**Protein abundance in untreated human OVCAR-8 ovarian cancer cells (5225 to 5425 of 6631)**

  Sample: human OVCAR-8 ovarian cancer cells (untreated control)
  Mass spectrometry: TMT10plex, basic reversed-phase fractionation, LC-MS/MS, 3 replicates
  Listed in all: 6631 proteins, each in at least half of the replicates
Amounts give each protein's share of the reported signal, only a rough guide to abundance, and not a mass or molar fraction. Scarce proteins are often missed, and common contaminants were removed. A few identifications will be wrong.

CLN5 (Bis(monoacylglycero)phosphate synthase CLN5): 18 ppm; KIF5C (Kinesin heavy chain isoform 5C): 17 ppm; B4GALNT1 (Beta-1,4 N-acetylgalactosaminyltransferase 1): 17 ppm; TMEM106B (Transmembrane protein 106B): 17 ppm; DPP8 (Dipeptidyl peptidase 8): 17 ppm; MGRN1 (E3 ubiquitin-protein ligase MGRN1): 17 ppm; CD70 (CD70 antigen): 17 ppm; TAF9 (Transcription initiation factor TFIID subunit 9): 17 ppm; HLA-DQB1 (HLA class II histocompatibility antigen, DQ beta 1 chain): 17 ppm; SLC7A6 (Y+L amino acid transporter 2): 17 ppm; SMYD2 (N-lysine methyltransferase SMYD2): 17 ppm; VPS72 (Vacuolar protein sorting-associated protein 72 homolog): 17 ppm; MAU2 (MAU2 chromatid cohesion factor homolog): 17 ppm; NFAT5 (Nuclear factor of activated T-cells 5): 17 ppm; SEC11A/SEC11B (Signal peptidase complex catalytic subunit SEC11A): 17 ppm; COCH (Cochlin): 17 ppm; FBLN7 (Fibulin-7): 17 ppm; CGGBP1 (CGG triplet repeat-binding protein 1): 17 ppm; AGPAT3 (1-acyl-sn-glycerol-3-phosphate acyltransferase gamma): 17 ppm; ROMO1 (Reactive oxygen species modulator 1): 17 ppm; AHCYL2 (Adenosylhomocysteinase 3): 17 ppm; NGLY1 (Peptide-N(4)-(N-acetyl-beta-glucosaminyl)asparagine amidase): 17 ppm; LYSMD2 (LysM and putative peptidoglycan-binding domain-containing protein 2): 17 ppm; BLOC1S1 (Biogenesis of lysosome-related organelles complex 1 subunit 1): 17 ppm; PDXP (Chronophin): 17 ppm; RAC2 (Ras-related C3 botulinum toxin substrate 2): 17 ppm; NMT2 (Glycylpeptide N-tetradecanoyltransferase 2): 17 ppm.
PPP1R12C (Protein phosphatase 1 regulatory subunit 12C): 17 ppm; BEND3 (BEN domain-containing protein 3): 17 ppm; ATAD5 (ATPase family AAA domain-containing protein 5): 17 ppm; DCAF15 (DDB1- and CUL4-associated factor 15): 17 ppm; SSX2IP (Afadin- and alpha-actinin-binding protein): 17 ppm; BLM (RecQ-like DNA helicase BLM): 17 ppm; UNK (RING finger protein unkempt homolog): 17 ppm; SLC25A32 (Solute carrier family 25 member 32): 17 ppm; VIPAS39 (Spermatogenesis-defective protein 39 homolog): 17 ppm; NDUFA13 (NADH dehydrogenase [ubiquinone] 1 alpha subcomplex subunit 13): 17 ppm; RWDD1 (RWD domain-containing protein 1): 17 ppm; FECH (Ferrochelatase, mitochondrial): 17 ppm; GNG5 (Guanine nucleotide-binding protein G(I)/G(S)/G(O) subunit gamma-5): 17 ppm; KALRN (Kalirin): 17 ppm; CEBPG (CCAAT/enhancer-binding protein gamma): 17 ppm; RASA2 (Ras GTPase-activating protein 2): 17 ppm; PPIC (Peptidyl-prolyl cis-trans isomerase C): 17 ppm; EMC4 (ER membrane protein complex subunit 4): 17 ppm; SKA3 (Spindle and kinetochore-associated protein 3): 17 ppm; TGIF1 (Homeobox protein TGIF1): 17 ppm; DNAAF2 (Protein kintoun): 17 ppm; ARHGAP11B/ARHGAP11A (Inactive Rho GTPase-activating protein 11B): 17 ppm; RUSC2 (AP-4 complex accessory subunit RUSC2): 17 ppm; SDF2 (Stromal cell-derived factor 2): 17 ppm; RALGPS2 (Ras-specific guanine nucleotide-releasing factor RalGPS2): 17 ppm; KRAS (GTPase KRas): 17 ppm; STX16 (Syntaxin-16): 17 ppm.
PIEZO1 (Piezo-type mechanosensitive ion channel component 1): 17 ppm; SPAG7 (Sperm-associated antigen 7): 17 ppm; FBN1 (Fibrillin-1): 17 ppm; BLOC1S5 (Biogenesis of lysosome-related organelles complex 1 subunit 5): 17 ppm; IFT122 (Intraflagellar transport protein 122 homolog): 17 ppm; NEU1 (Sialidase-1): 17 ppm; ING5 (Inhibitor of growth protein 5): 17 ppm; PI4K2B (Phosphatidylinositol 4-kinase type 2-beta): 17 ppm; KLC3 (Kinesin light chain 3): 17 ppm; FLCN (Folliculin): 17 ppm; ZFAND2B (AN1-type zinc finger protein 2B): 17 ppm; B4GALT1 (Beta-1,4-galactosyltransferase 1): 17 ppm; RNF41 (E3 ubiquitin-protein ligase NRDP1): 17 ppm; SYTL4 (Synaptotagmin-like protein 4): 17 ppm; NT5C3B (7-methylguanosine phosphate-specific 5'-nucleotidase): 17 ppm; MRPL9 (Large ribosomal subunit protein bL9m): 16 ppm; WDR13 (WD repeat-containing protein 13): 16 ppm; TRANK1 (TPR and ankyrin repeat-containing protein 1): 16 ppm; COQ7 (NADPH-dependent 3-demethoxyubiquinone 3-hydroxylase, mitochondrial): 16 ppm; RAD51 (DNA repair protein RAD51 homolog 1): 16 ppm; PNISR (Arginine/serine-rich protein PNISR): 16 ppm; NAGA (Alpha-N-acetylgalactosaminidase): 16 ppm; KCTD9 (BTB/POZ domain-containing protein KCTD9): 16 ppm; STX10 (Syntaxin-10): 16 ppm; TSC22D4 (TSC22 domain family protein 4): 16 ppm; TFDP1 (Transcription factor Dp-1): 16 ppm; USF2 (Upstream stimulatory factor 2): 16 ppm.
ASCC2 (Activating signal cointegrator 1 complex subunit 2): 16 ppm; ASB6 (Ankyrin repeat and SOCS box protein 6): 16 ppm; PLEK (Pleckstrin): 16 ppm; SMIM20 (Small integral membrane protein 20): 16 ppm; MRPL21 (Large ribosomal subunit protein bL21m): 16 ppm; ZYG11B (Protein zyg-11 homolog B): 16 ppm; APIP (Methylthioribulose-1-phosphate dehydratase): 16 ppm; NDUFS4 (NADH dehydrogenase [ubiquinone] iron-sulfur protein 4, mitochondrial): 16 ppm; MPDU1 (Mannose-P-dolichol utilization defect 1 protein): 16 ppm; ERF (ETS domain-containing transcription factor ERF): 16 ppm; MTNAP1 (Mitochondrial nucleoid-associated protein 1): 16 ppm; RAB24 (Ras-related protein Rab-24): 16 ppm; IL6ST (Interleukin-6 receptor subunit beta): 16 ppm; ARMCX1 (Armadillo repeat-containing X-linked protein 1): 16 ppm; ZRSR2 (U2 small nuclear ribonucleoprotein auxiliary factor 35 kDa subunit-related protein 2): 16 ppm; UBE2L6 (Ubiquitin/ISG15-conjugating enzyme E2 L6): 16 ppm; BAD (Bcl2-associated agonist of cell death): 16 ppm; FANCG (Fanconi anemia group G protein): 16 ppm; PIKFYVE (1-phosphatidylinositol 3-phosphate 5-kinase): 16 ppm; MELK (Maternal embryonic leucine zipper kinase): 16 ppm; COX16 (Cytochrome c oxidase assembly protein COX16 homolog, mitochondrial): 16 ppm; VASN (Vasorin): 16 ppm; LYRM4 (LYR motif-containing protein 4): 16 ppm; DENND3 (DENN domain-containing protein 3): 16 ppm; BLTP2 (Bridge-like lipid transfer protein family member 2): 16 ppm; DNAH1 (Dynein axonemal heavy chain 1): 16 ppm; HDAC3 (Histone deacetylase 3): 16 ppm.
MANEA (Glycoprotein endo-alpha-1,2-mannosidase): 16 ppm; PTTG2/PTTG1/PTTG3P (Securin-2): 16 ppm; ZNF566 (Zinc finger protein 566): 16 ppm; ATG14 (Beclin 1-associated autophagy-related key regulator): 16 ppm; TSC22D2 (TSC22 domain family protein 2): 16 ppm; CRYBG3 (Very large A-kinase anchor protein): 16 ppm; KCTD12 (BTB/POZ domain-containing protein KCTD12): 16 ppm; CHEK1 (Serine/threonine-protein kinase Chk1): 16 ppm; VPS41 (Vacuolar protein sorting-associated protein 41 homolog): 16 ppm; EPHX2 (Bifunctional epoxide hydrolase 2): 16 ppm; VAMP8 (Vesicle-associated membrane protein 8): 16 ppm; TSPAN14 (Tetraspanin-14): 16 ppm; ACTR8 (Actin-related protein 8): 16 ppm; PON2 (Serum paraoxonase/arylesterase 2): 16 ppm; CLK3 (Dual specificity protein kinase CLK3): 16 ppm; OPA3 (Optic atrophy 3 protein): 16 ppm; USP3 (Ubiquitin carboxyl-terminal hydrolase 3): 16 ppm; MRPS12 (Small ribosomal subunit protein uS12m): 16 ppm; SAC3D1 (SAC3 domain-containing protein 1): 16 ppm; PLCD3 (1-phosphatidylinositol 4,5-bisphosphate phosphodiesterase delta-3): 16 ppm; PSMC3IP (Homologous-pairing protein 2 homolog): 16 ppm; ELP5 (Elongator complex protein 5): 16 ppm; DYNC2I1 (Cytoplasmic dynein 2 intermediate chain 1): 16 ppm; RRP8 (Ribosomal RNA-processing protein 8): 16 ppm; SERINC3 (Serine incorporator 3): 16 ppm; SDHAF2 (Succinate dehydrogenase assembly factor 2, mitochondrial): 16 ppm; TNFAIP2 (Tumor necrosis factor alpha-induced protein 2): 16 ppm.
HECTD3 (E3 ubiquitin-protein ligase HECTD3): 16 ppm; GALT (Galactose-1-phosphate uridylyltransferase): 16 ppm; TTC13 (Tetratricopeptide repeat protein 13): 16 ppm; ATP13A4 (Probable cation-transporting ATPase 13A4): 16 ppm; SNX14 (Sorting nexin-14): 16 ppm; ZNF787 (Zinc finger protein 787): 16 ppm; LZTS2 (Leucine zipper putative tumor suppressor 2): 16 ppm; FGD4 (FYVE, RhoGEF and PH domain-containing protein 4): 15 ppm; F11 (Coagulation factor XI): 15 ppm; AEBP2 (Zinc finger protein AEBP2): 15 ppm; PHLDA2 (Pleckstrin homology-like domain family A member 2): 15 ppm; WDR91 (WD repeat-containing protein 91): 15 ppm; ZNF414 (Zinc finger protein 414): 15 ppm; PTP4A2 (Protein tyrosine phosphatase type IVA 2): 15 ppm; ULBP3 (UL16-binding protein 3): 15 ppm; RNF14 (E3 ubiquitin-protein ligase RNF14): 15 ppm; EVPL (Envoplakin): 15 ppm; CEP76 (Centrosomal protein of 76 kDa): 15 ppm; UBE2R2 (Ubiquitin-conjugating enzyme E2 R2): 15 ppm; PCBD2 (Pterin-4-alpha-carbinolamine dehydratase 2): 15 ppm; NLRP10 (NACHT, LRR and PYD domains-containing protein 10): 15 ppm; VWA8 (von Willebrand factor A domain-containing protein 8): 15 ppm; VPS8 (Vacuolar protein sorting-associated protein 8 homolog): 15 ppm; GPAM (Glycerol-3-phosphate acyltransferase 1, mitochondrial): 15 ppm; APOBEC3B/APOBEC3A/APOBEC3D (DNA dC->dU-editing enzyme APOBEC-3B): 15 ppm; CAMK4 (Calcium/calmodulin-dependent protein kinase type IV): 15 ppm; PDCD7 (Programmed cell death protein 7): 15 ppm.
TMEM192 (Transmembrane protein 192): 15 ppm; FRA10AC1 (Protein FRA10AC1): 15 ppm; PPP2R5C (Serine/threonine-protein phosphatase 2A 56 kDa regulatory subunit gamma isoform): 15 ppm; ID1 (DNA-binding protein inhibitor ID-1): 15 ppm; ZBTB2 (Zinc finger and BTB domain-containing protein 2): 15 ppm; RETREG2 (Reticulophagy regulator 2): 15 ppm; NKTR (NK-tumor recognition protein): 15 ppm; NFKBIE (NF-kappa-B inhibitor epsilon): 15 ppm; ACBD7 (Acyl-CoA-binding domain-containing protein 7): 15 ppm; TRMU (Mitochondrial tRNA-specific 2-thiouridylase 1): 15 ppm; FARP2 (FERM, ARHGEF and pleckstrin domain-containing protein 2): 15 ppm; RTEL1 (Regulator of telomere elongation helicase 1): 15 ppm; CDT1 (DNA replication factor Cdt1): 15 ppm; KIAA2013 (Uncharacterized protein KIAA2013): 15 ppm; KIF18B (Kinesin-like protein KIF18B): 15 ppm; LENG9 (Leukocyte receptor cluster member 9): 15 ppm; NAT14 (Probable N-acetyltransferase 14): 15 ppm; HTRA1 (Serine protease HTRA1): 15 ppm; EEIG2 (EEIG family member 2): 15 ppm; TBC1D22A (TBC1 domain family member 22A): 15 ppm; IPO8 (Importin-8): 15 ppm; STAP2 (Signal-transducing adaptor protein 2): 15 ppm; KIAA1217 (Sickle tail protein homolog): 15 ppm; MPZL1 (Myelin protein zero-like protein 1): 15 ppm; CLIC3 (Chloride intracellular channel protein 3): 15 ppm; SLC38A5 (Sodium-coupled neutral amino acid transporter 5): 15 ppm; RHOT1 (Mitochondrial Rho GTPase 1): 15 ppm.
ZNF629 (Zinc finger protein 629): 15 ppm; DDA1 (DET1- and DDB1-associated protein 1): 15 ppm; SYNJ2BP (Synaptojanin-2-binding protein): 15 ppm; MTMR9 (Myotubularin-related protein 9): 15 ppm; DOCK6 (Dedicator of cytokinesis protein 6): 15 ppm; ANAPC16 (Anaphase-promoting complex subunit 16): 15 ppm; PAN3 (PAN2-PAN3 deadenylation complex subunit PAN3): 15 ppm; GEMIN8 (Gem-associated protein 8): 15 ppm; PDE6D (Retinal rod rhodopsin-sensitive cGMP 3',5'-cyclic phosphodiesterase subunit delta): 15 ppm; FAM241B (Protein FAM241B): 15 ppm; RECQL4 (ATP-dependent DNA helicase Q4): 15 ppm; JARID2 (Protein Jumonji): 15 ppm.